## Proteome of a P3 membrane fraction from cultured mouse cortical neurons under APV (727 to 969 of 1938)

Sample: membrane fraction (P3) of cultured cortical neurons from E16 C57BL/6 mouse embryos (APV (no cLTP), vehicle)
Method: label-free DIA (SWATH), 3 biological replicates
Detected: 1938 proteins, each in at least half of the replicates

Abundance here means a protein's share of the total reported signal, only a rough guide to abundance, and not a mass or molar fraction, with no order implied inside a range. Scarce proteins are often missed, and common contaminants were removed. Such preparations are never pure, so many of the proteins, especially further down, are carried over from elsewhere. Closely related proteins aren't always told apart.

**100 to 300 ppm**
RIKEN cDNA 2410002F23 gene (2410002F23Rik) [Q3TE80]
4-aminobutyrate aminotransferase, mitochondrial (Abat) [P61922] | usual location: mitochondrion
(Lyso)-N-acylphosphatidylethanolamine lipase (Abhd4) [Q8VD66]
Medium-chain specific acyl-CoA dehydrogenase, mitochondrial (Acadm) [P45952] | usual location: mitochondrion
Aconitate hydratase, mitochondrial (Aco2) [Q99KI0] | usual location: mitochondrion
Acyl-coenzyme A thioesterase 11 (Acot11) [Q8VHQ9] | usual location: mitochondrion and cytoplasm
Alpha-actinin-1 (Actn1) [Q7TPR4] | usual location: cytoplasm and cytoskeleton
Actin-related protein 3B (Actr3b) [Q641P0] | usual location: cytoplasm and cytoskeleton
Beta-adducin (Add2) [Q9QYB8] | usual location: cytoplasm and cytoskeleton
1-acyl-sn-glycerol-3-phosphate acyltransferase gamma (Agpat3) [Q9D517] | usual location: endoplasmic reticulum and nucleus
Succinate-semialdehyde dehydrogenase, mitochondrial (Aldh5a1) [Q8BWF0] | usual location: mitochondrion
Methylmalonate-semialdehyde/malonate-semialdehyde dehydrogenase [acylating], mitochondrial (Aldh6a1) [Q9EQ20] | usual location: mitochondrion
4-trimethylaminobutyraldehyde dehydrogenase (Aldh9a1) [Q9JLJ2] | usual location: cytoplasm and cytosol
Amphiphysin (Amph) [Q7TQF7] | usual location: cytoplasmic vesicle and secretory vesicle
Anaphase-promoting complex subunit 4 (Anapc4) [Q91W96] | usual location: nucleus
Annexin A11 (Anxa11) [P97384] | usual location: cytoplasm and melanosome
Annexin A4 (Anxa4) [P97429] | usual location: zymogen granule membrane
Annexin A7 (Anxa7) [Q07076]
Rho GDP-dissociation inhibitor 1 (Arhgdia) [Q99PT1] | usual location: cytoplasm
Rho guanine nucleotide exchange factor 7 (Arhgef7) [Q9ES28] | usual location: cell junction and focal adhesion
Isoaspartyl peptidase/L-asparaginase (Asrgl1) [Q8C0M9] | usual location: cytoplasm
Bifunctional purine biosynthesis protein ATIC (Atic) [Q9CWJ9] | usual location: cytoplasm and cytosol
Sodium/potassium-transporting ATPase subunit beta-2 (Atp1b2) [P14231] | usual location: cell membrane
Plasma membrane calcium-transporting ATPase 4 (Atp2b4) [Q6Q477] | usual location: membrane and cell projection
ATP synthase F(1) complex subunit gamma, mitochondrial (Atp5f1c) [Q91VR2] | usual location: mitochondrion
ATP synthase F(0) complex subunit g, mitochondrial (Atp5mg) [Q9CPQ8] | usual location: mitochondrion
Apoptosis regulator BAX (Bax) [Q07813] | usual location: mitochondrion and cytoplasm
D-beta-hydroxybutyrate dehydrogenase, mitochondrial (Bdh1) [Q80XN0] | usual location: mitochondrion
Dual E2 ubiquitin-conjugating enzyme/E3 ubiquitin-protein ligase BIRC6 (Birc6) [O88738] | usual location: Golgi and endosome
Transcription factor BTF3 (Btf3) [Q64152] | usual location: cytoplasm and nucleus
Voltage-dependent calcium channel subunit alpha-2/delta-3 (Cacna2d3) [Q9Z1L5] | usual location: membrane
Cysteine--tRNA ligase, cytoplasmic (Cars1) [Q9ER72] | usual location: cytoplasm
Carbonyl reductase [NADPH] 1 (Cbr1) [P48758] | usual location: cytoplasm
OX-2 membrane glycoprotein (Cd200) [O54901] | usual location: cell membrane
CD81 antigen (Cd81) [P35762] | usual location: cell membrane and basolateral cell membrane
Cyclin-dependent kinase 5 (Cdk5) [P49615] | usual location: nucleus and cytoplasm
CUGBP Elav-like family member 2 (Celf2) [Q9Z0H4] | usual location: nucleus and cytoplasm
Cofilin-2 (Cfl2) [P45591] | usual location: nucleus and cytoplasm
CDGSH iron-sulfur domain-containing protein 1 (Cisd1) [Q91WS0] | usual location: mitochondrion
Cytoskeleton-associated protein 5 (Ckap5) [A2AGT5] | usual location: cytoplasm and cytoskeleton
CCHC-type zinc finger nucleic acid binding protein (Cnbp) [P53996] | usual location: nucleus and cytoplasm
Coatomer subunit epsilon (Cope) [O89079] | usual location: cytoplasm and Golgi
COP9 signalosome complex subunit 4 (Cops4) [O88544] | usual location: cytoplasm and nucleus
COP9 signalosome complex subunit 8 (Cops8) [Q8VBV7] | usual location: cytoplasm and nucleus
Carboxypeptidase D (Cpd) [O89001] | usual location: cell membrane
Copine-2 (Cpne2) [P59108] | usual location: cytoplasm and nucleus
Quinone oxidoreductase (Cryz) [P47199] | usual location: cytoplasm
Catenin alpha-2 (Ctnna2) [Q61301] | usual location: cell membrane and cytoplasm
Catenin delta-2 (Ctnnd2) [O35927] | usual location: nucleus and cell junction
Cullin-1 (Cul1) [Q9WTX6]
Cullin-3 (Cul3) [Q9JLV5] | usual location: nucleus and Golgi
Cullin-5 (Cul5) [Q9D5V5] | usual location: nucleus
Coxsackievirus and adenovirus receptor homolog (Cxadr) [P97792] | usual location: cell membrane and basolateral cell membrane
Drebrin (Dbn1) [Q9QXS6] | usual location: cytoplasm and cell projection
Neuronal migration protein doublecortin (Dcx) [O88809] | usual location: cytoplasm and cell projection
Derlin-1 (Derl1) [Q99J56] | usual location: endoplasmic reticulum
Diacylglycerol kinase zeta (Dgkz) [Q80UP3] | usual location: nucleus and cytoplasm
7-dehydrocholesterol reductase (Dhcr7) [O88455] | usual location: endoplasmic reticulum
ATP-dependent RNA helicase DHX15 (Dhx15) [O35286] | usual location: nucleus and nucleolus
DnaJ homolog subfamily B member 4 (Dnajb4) [Q9D832] | usual location: cytoplasm and cell membrane
Dynamin-3 (Dnm3) [Q8BZ98] | usual location: cytoplasm and cytoskeleton
A-type potassium channel modulatory protein DPP6 (Dpp6) [Q9Z218] | usual location: cell membrane
Developmentally-regulated GTP-binding protein 1 (Drg1) [P32233] | usual location: nucleus and cytoplasm
Cytoplasmic dynein 1 light intermediate chain 1 (Dync1li1) [Q8R1Q8] | usual location: cytoplasm and chromosome
Dynein light chain Tctex-type 1 (Dynlt1) [P51807] | usual location: Golgi and cytoplasm
Enhancer of mRNA-decapping protein 4 (Edc4) [Q3UJB9] | usual location: cytoplasm and p-body
EH domain-containing protein 3 (Ehd3) [Q9QXY6] | usual location: recycling endosome membrane and cell membrane
Translation initiation factor eIF2B subunit delta (Eif2b4) [Q61749] | usual location: cytoplasm and cytosol
Translation initiation factor eIF2B subunit epsilon (Eif2b5) [Q8CHW4] | usual location: cytoplasm and cytosol
Eukaryotic translation initiation factor 3 subunit I (Eif3i) [Q9QZD9] | usual location: cytoplasm
Eukaryotic initiation factor 4A-III (Eif4a3) [Q91VC3] | usual location: nucleus and cytoplasm
Eukaryotic translation initiation factor 4E (Eif4e) [P63073] | usual location: cytoplasm and p-body
Elongin-C (Eloc) [P83940] | usual location: nucleus
ER membrane protein complex subunit 1 (Emc1) [Q8C7X2] | usual location: endoplasmic reticulum
Endoplasmic reticulum membrane protein complex subunit 7 (Emc7) [Q9EP72] | usual location: endoplasmic reticulum
Echinoderm microtubule-associated protein-like 4 (Eml4) [Q3UMY5] | usual location: cytoplasm and cytoskeleton
Ectonucleotide pyrophosphatase/phosphodiesterase family member 5 (Enpp5) [Q9EQG7] | usual location: secreted and membrane
Band 4.1-like protein 1 (Epb41l1) [Q9Z2H5] | usual location: cytoplasm and cytoskeleton
Band 4.1-like protein 2 (Epb41l2) [O70318] | usual location: cytoplasm and cytoskeleton
Epsin-2 (Epn2) [Q8CHU3] | usual location: cytoplasm
ERI1 exoribonuclease 3 (Eri3) [Q8C460]
Eukaryotic peptide chain release factor subunit 1 (Etf1) [Q8BWY3] | usual location: cytoplasm
Electron transfer flavoprotein subunit beta (Etfb) [Q9DCW4] | usual location: mitochondrion
FAS-associated factor 2 (Faf2) [Q3TDN2] | usual location: cytoplasm and lipid droplet
F-box only protein 2 (Fbxo2) [Q80UW2] | usual location: cytoplasm and microsome membrane
Mitochondrial fission 1 protein (Fis1) [Q9CQ92] | usual location: mitochondrion and peroxisome
Flotillin-1 (Flot1) [O08917] | usual location: cell membrane and endosome
Far upstream element-binding protein 1 (Fubp1) [Q91WJ8] | usual location: nucleus
RNA-binding protein FUS (Fus) [P56959] | usual location: nucleus
Glucose-6-phosphate 1-dehydrogenase X (G6pdx) [Q00612] | usual location: cytoplasm and cytosol
Stalled ribosome sensor GCN1 (Gcn1) [E9PVA8] | usual location: cytoplasm
ARF GTPase-activating protein GIT1 (Git1) [Q68FF6] | usual location: cytoplasm and presynapse
Guanine nucleotide-binding protein G(s) subunit alpha isoforms XLas (Gnas) [Q6R0H7] | usual location: cell membrane and apical cell membrane
N-acetylglucosamine-6-sulfatase (Gns) [Q8BFR4] | usual location: lysosome
Glypican-1 (Gpc1) [Q9QZF2] | usual location: cell membrane and endosome
Glycerol-3-phosphate dehydrogenase 1-like protein (Gpd1l) [Q3ULJ0] | usual location: cytoplasm
Glycerol-3-phosphate dehydrogenase, mitochondrial (Gpd2) [Q64521] | usual location: mitochondrion
Gephyrin (Gphn) [Q8BUV3] | usual location: postsynaptic cell membrane and cell membrane
Neuronal membrane glycoprotein M6-a (Gpm6a) [P35802] | usual location: cell membrane and cell projection
G protein-regulated inducer of neurite outgrowth 1 (Gprin1) [Q3UNH4] | usual location: cell membrane and cell projection
COP9 signalosome complex subunit 1 (Gps1) [Q99LD4] | usual location: cytoplasm and nucleus
Glutathione S-transferase Mu 5 (Gstm5) [P48774] | usual location: cytoplasm
Hydroxyacyl-coenzyme A dehydrogenase, mitochondrial (Hadh) [Q61425] | usual location: mitochondrion and nucleus
Trifunctional enzyme subunit alpha, mitochondrial (Hadha) [Q8BMS1] | usual location: mitochondrion
Trifunctional enzyme subunit beta, mitochondrial (Hadhb) [Q99JY0] | usual location: mitochondrion and endoplasmic reticulum
Histidine--tRNA ligase, cytoplasmic (Hars1) [Q61035] | usual location: cytoplasm
Hepatoma-derived growth factor-related protein 2 (Hdgfl2/Hdgfl3) [Q3UMU9] | usual location: cytoplasm and nucleus
Vigilin (Hdlbp) [Q8VDJ3] | usual location: cytoplasm and nucleus
E3 ubiquitin-protein ligase HECTD3 (Hectd3) [Q3U487] | usual location: cytoplasm and perinuclear region
Hydroxymethylglutaryl-CoA synthase, cytoplasmic (Hmgcs1) [Q8JZK9] | usual location: cytoplasm
Heterogeneous nuclear ribonucleoproteins A2/B1 (Hnrnpa2b1) [O88569] | usual location: nucleus and nucleoplasm
Heterogeneous nuclear ribonucleoprotein A3 (Hnrnpa3) [Q8BG05] | usual location: nucleus
Heterogeneous nuclear ribonucleoprotein H2 (Hnrnph2) [P70333] | usual location: nucleus and nucleoplasm
Heterogeneous nuclear ribonucleoprotein L (Hnrnpl) [Q8R081] | usual location: nucleus and nucleoplasm
Neuron-specific calcium-binding protein hippocalcin (Hpca/Ncald) [P84075] | usual location: cytoplasm and cytosol
Hypoxanthine-guanine phosphoribosyltransferase (Hprt1) [P00493] | usual location: cytoplasm
Peroxisomal multifunctional enzyme type 2 (Hsd17b4) [P51660] | usual location: peroxisome
Heat shock-related 70 kDa protein 2 (Hspa2) [P17156] | usual location: cytoplasm and cytoskeleton
E3 ubiquitin-protein ligase HUWE1 (Huwe1) [Q7TMY8] | usual location: cytoplasm and nucleus
Hypoxia up-regulated protein 1 (Hyou1) [Q9JKR6] | usual location: endoplasmic reticulum
Isocitrate dehydrogenase [NAD] subunit gamma 1, mitochondrial (Idh3g) [P70404] | usual location: mitochondrion
Immunoglobulin superfamily member 8 (Igsf8) [Q8R366] | usual location: cell membrane
Importin-7 (Ipo7) [Q9EPL8] | usual location: cytoplasm and nucleus
Ras GTPase-activating-like protein IQGAP2 (Iqgap2) [Q3UQ44]
T-cell immunomodulatory protein (Itfg1) [Q99KW9] | usual location: secreted and membrane
Integrin beta-5 (Itgb5) [O70309] | usual location: cell membrane
Kinesin light chain 1 (Klc1) [O88447] | usual location: cell projection and growth cone
Neural cell adhesion molecule L1 (L1cam) [P11627] | usual location: cell membrane and cell projection
Lysosome-associated membrane glycoprotein 1 (Lamp1) [P11438] | usual location: lysosome and endosome membrane
Ragulator complex protein LAMTOR2 (Lamtor2) [Q9JHS3] | usual location: late endosome membrane and lysosome
La-related protein 1 (Larp1) [Q6ZQ58] | usual location: cytoplasm and cytoplasmic granule
LIM and SH3 domain protein 1 (Lasp1) [Q61792] | usual location: cytoplasm and cell cortex
Vesicular integral-membrane protein VIP36 (Lman2) [Q9DBH5] | usual location: Golgi
Leucyl-cystinyl aminopeptidase (Lnpep) [Q8C129] | usual location: cell membrane and endomembrane system
Lymphocyte antigen 6H (Ly6h) [Q9WUC3] | usual location: cell membrane
Cation-dependent mannose-6-phosphate receptor (M6pr) [P24668] | usual location: lysosome
Core histone macro-H2A.1 (Macroh2a1) [Q9QZQ8] | usual location: nucleus and chromosome
Microtubule-associated protein 6 (Map6) [Q7TSJ2] | usual location: cytoplasm and cytoskeleton
MAP7 domain-containing protein 1 (Map7d1) [A2AJI0] | usual location: cytoplasm and cytoskeleton
S-adenosylmethionine synthase isoform type-2 (Mat2a) [Q3THS6]
Methionine adenosyltransferase 2 subunit beta (Mat2b) [Q99LB6]
Microsomal glutathione S-transferase 1 (Mgst1) [Q91VS7] | usual location: endoplasmic reticulum and mitochondrion
mRNA turnover protein 4 homolog (Mrto4) [Q9D0I8] | usual location: nucleus and nucleolus
Microtubule cross-linking factor 3 (Mtcl3) [Q6NZL0] | usual location: membrane
Alpha-N-acetylgalactosaminidase (Naga) [Q9QWR8] | usual location: lysosome
Nucleosome assembly protein 1-like 4 (Nap1l4) [Q78ZA7] | usual location: nucleus and cytoplasm
Beta-soluble NSF attachment protein (Napb) [P28663] | usual location: membrane
Neurobeachin (Nbea) [Q9EPN1] | usual location: membrane and endomembrane system
Protein NDRG3 (Ndrg3) [Q9QYF9]
Nectin-1 (Nectin1) [Q9JKF6] | usual location: cell membrane and cell junction
Neurofilament light polypeptide (Nefl) [P08551] | usual location: cell projection and axon
Neogenin (Neo1) [P97798] | usual location: cell membrane
Neuroligin-3 (Nlgn3) [Q8BYM5] | usual location: cell membrane and synapse
GTPase NRas (Nras) [P08556] | usual location: cell membrane and Golgi
Protein O-GlcNAcase (Oga) [Q9EQQ9] | usual location: cytoplasm and nucleus
Polyadenylate-binding protein (Pabpc4) [Q6PHQ9]
Phosphofurin acidic cluster sorting protein 1 (Pacs1) [Q8K212] | usual location: Golgi
Platelet-activating factor acetylhydrolase IB subunit alpha1 (Pafah1b3) [Q61205] | usual location: cytoplasm
Bifunctional phosphoribosylaminoimidazole carboxylase/phosphoribosylaminoimidazole succinocarboxamide synthetase (Paics) [Q9DCL9]
Palladin (Palld) [Q9ET54] | usual location: cytoplasm and cytoskeleton
Propionyl-CoA carboxylase beta chain, mitochondrial (Pccb) [Q99MN9] | usual location: mitochondrion
PDZ and LIM domain protein 5 (Pdlim5) [Q8CI51] | usual location: postsynaptic density and presynapse
Profilin-1 (Pfn1) [P62962] | usual location: cytoplasm and cytoskeleton
Phosphatidylinositol-binding clathrin assembly protein (Picalm) [Q7M6Y3] | usual location: cell membrane and membrane
Plectin (Plec) [Q9QXS1] | usual location: cytoplasm and cytoskeleton
Procollagen-lysine,2-oxoglutarate 5-dioxygenase 1 (Plod1) [Q9R0E2] | usual location: rough endoplasmic reticulum membrane
Phospholipid phosphatase 3 (Plpp3) [Q99JY8] | usual location: cell membrane and basolateral cell membrane
Plexin-A1 (Plxna1) [P70206] | usual location: cell membrane
Plexin-B2 (Plxnb2) [B2RXS4] | usual location: cell membrane
Inorganic pyrophosphatase (Ppa1) [Q9D819] | usual location: cytoplasm
Protein phosphatase 1H (Ppm1h) [Q3UYC0] | usual location: nucleus and cytoplasm
Protein phosphatase methylesterase 1 (Ppme1) [Q8BVQ5]
Serine/threonine-protein phosphatase 2A 55 kDa regulatory subunit B alpha isoform (Ppp2r2a) [Q6P1F6]
Serine/threonine-protein phosphatase 2A 56 kDa regulatory subunit gamma isoform (Ppp2r5c) [Q60996] | usual location: nucleus and chromosome
Serine/threonine-protein phosphatase 2A 56 kDa regulatory subunit epsilon isoform (Ppp2r5e) [Q61151] | usual location: cytoplasm
Calcineurin subunit B type 1 (Ppp3r1) [Q63810] | usual location: cytoplasm and cytosol
Palmitoyl-protein thioesterase 1 (Ppt1) [O88531] | usual location: lysosome and secreted
PRAME like 15 (Pramel15) [B1ARV6]
Thioredoxin-dependent peroxide reductase, mitochondrial (Prdx3) [P20108] | usual location: mitochondrion and cytoplasm
Peroxiredoxin-5, mitochondrial (Prdx5) [P99029] | usual location: mitochondrion and cytoplasm
cAMP-dependent protein kinase type II-beta regulatory subunit (Prkar2b) [P31324] | usual location: cytoplasm and cell membrane
Proteasome activator complex subunit 4 (Psme4) [Q5SSW2] | usual location: cytoplasm and cytosol
Polypyrimidine tract-binding protein 1 (Ptbp1) [P17225] | usual location: nucleus
Uncharacterized protein C2orf72 homolog (Q9CYS6)
KH domain-containing RNA-binding protein QKI (Qki) [Q9QYS9] | usual location: cytoplasm and nucleus
Ras-related protein Rab-31 (Rab31) [Q921E2] | usual location: early endosome and Golgi
Ras-related protein Rab-5C (Rab5c) [P35278] | usual location: cell membrane and early endosome membrane
RNA-binding protein Ro60 (RO60) [O08848] | usual location: cytoplasm
Protein rogdi homolog (Rogdi) [Q3TDK6] | usual location: nucleus and presynapse
Large ribosomal subunit protein uL29 (Rpl35) [Q6ZWV7] | usual location: cytoplasm
Dolichyl-diphosphooligosaccharide--protein glycosyltransferase subunit 2 (Rpn2) [Q9DBG6] | usual location: endoplasmic reticulum
Small ribosomal subunit protein uS19 (Rps15) [P62843] | usual location: cytoplasm
Small ribosomal subunit protein eS26 (Rps26) [P62855] | usual location: cytoplasm and cytosol
Small ribosomal subunit protein uS14 (Rps29) [P62274] | usual location: cytoplasm and cytosol
Protein S100-A11 (S100a11) [P50543] | usual location: cytoplasm and nucleus
Secernin-1 (Scrn1) [Q9CZC8] | usual location: cytoplasm
Vesicle-trafficking protein SEC22b (Sec22b) [O08547] | usual location: endoplasmic reticulum and Golgi
SEC23-interacting protein (Sec23ip) [Q6NZC7] | usual location: cytoplasmic vesicle and copii-coated vesicle membrane
Protein transport protein Sec31A (Sec31a) [Q3UPL0] | usual location: cytoplasm and cytoplasmic vesicle
Septin-2 (Septin2) [P42208] | usual location: cytoplasm and cytoskeleton
Neuronal-specific septin-3 (Septin3) [Q9Z1S5] | usual location: cytoplasm and cytoskeleton
Endophilin-A1 (Sh3gl2) [Q62420] | usual location: cytoplasm and membrane
Endophilin-B1 (Sh3glb1) [Q9JK48] | usual location: cytoplasm and Golgi
Endophilin-B2 (Sh3glb2) [Q8R3V5] | usual location: cytoplasm
Vesicular glutamate transporter 1 (Slc17a7) [Q3TXX4] | usual location: cytoplasmic vesicle and secretory vesicle
Neutral amino acid transporter A (Slc1a4) [O35874] | usual location: membrane and melanosome
Sodium- and chloride-dependent GABA transporter 1 (Slc6a1) [P31648] | usual location: cell membrane and presynapse
Y+L amino acid transporter 2 (Slc7a6/Slc7a5) [Q8BGK6] | usual location: cell membrane
Solute carrier organic anion transporter family member 1A4 (Slco1a4) [Q9EP96] | usual location: cell membrane
Sorbin and SH3 domain-containing protein 2 (Sorbs2) [Q3UTJ2] | usual location: cytoplasm and perinuclear region
Sortilin (Sort1) [Q6PHU5] | usual location: Golgi and endosome membrane
Spermidine synthase (Srm) [Q64674]
Striatin-interacting proteins 2 (Strip2) [Q8C9H6] | usual location: cytoplasm
Syntaxin-12 (Stx12) [Q9ER00] | usual location: endosome membrane and Golgi
Synaptotagmin-5 (Syt5) [Q9R0N5] | usual location: cytoplasmic vesicle and secretory vesicle
Threonine--tRNA ligase 1, cytoplasmic (Tars1) [Q9D0R2] | usual location: cytoplasm
TFG protein (Tfg) [Q9Z1A1]
Tight junction protein 1 (Tjp1) [P39447] | usual location: cell membrane and cell junction
Talin-1 (Tln1) [P26039] | usual location: cell projection and ruffle membrane
Calcium load-activated calcium channel (Tmco1) [Q921L3] | usual location: endoplasmic reticulum and Golgi
Protein kish-A (Tmem167a) [Q9CR64] | usual location: Golgi
TOM1-like protein 2 (Tom1l2) [Q5SRX1]
Trafficking protein particle complex subunit 1 (Trappc1) [Q5NCF2] | usual location: Golgi and endoplasmic reticulum
Trafficking protein particle complex subunit 5 (Trappc5) [Q9CQA1] | usual location: Golgi and endoplasmic reticulum
Tripartite motif-containing protein 2 (Trim2) [Q9ESN6] | usual location: cytoplasm
Transcription intermediary factor 1-beta (Trim28) [Q62318] | usual location: nucleus
Protein tweety homolog 1 (Ttyh1) [Q9D3A9] | usual location: cell membrane
Twinfilin-2 (Twf2) [Q9Z0P5] | usual location: cytoplasm and cytoskeleton
Thioredoxin domain-containing protein 5 (Txndc5) [Q91W90] | usual location: endoplasmic reticulum
SUMO-activating enzyme subunit 2 (Uba2) [Q9Z1F9] | usual location: cytoplasm and nucleus
Ubiquitin-conjugating enzyme E2 L3 (Ube2l3) [P68037] | usual location: nucleus and cytoplasm
Ubiquitin-conjugating enzyme E2 variant 1 (Ube2v1/Ube2v2) [Q9CZY3] | usual location: nucleus
Ubiquitin carboxyl-terminal hydrolase isozyme L5 (Uchl5) [Q9WUP7] | usual location: cytoplasm and nucleus
UDP-glucuronosyltransferase 2B17 (Ugt2b17/Ugt2a2/Ugt2a1/…) [P17717] | usual location: endoplasmic reticulum
Protein VAC14 homolog (Vac14) [Q80WQ2] | usual location: endosome membrane and microsome membrane
Vacuolar protein sorting-associated protein 53 homolog (Vps53) [Q8CCB4] | usual location: Golgi and endosome membrane
von Willebrand factor A domain-containing protein 5A (Vwa5a) [Q99KC8]
WD repeat-containing protein 11 (Wdr11) [Q8K1X1] | usual location: cytoplasm and cytoskeleton
WD repeat-containing protein 37 (Wdr37) [Q8CBE3] | usual location: cytoplasm and nucleus
WD repeat-containing protein 7 (Wdr7) [Q920I9]
Xaa-Pro aminopeptidase 1 (Xpnpep1) [Q6P1B1] | usual location: cytoplasm and cytosol
Exportin-1 (Xpo1) [Q6P5F9] | usual location: cytoplasm and nucleus
Exportin-7 (Xpo7) [Q9EPK7] | usual location: cytoplasm and nucleus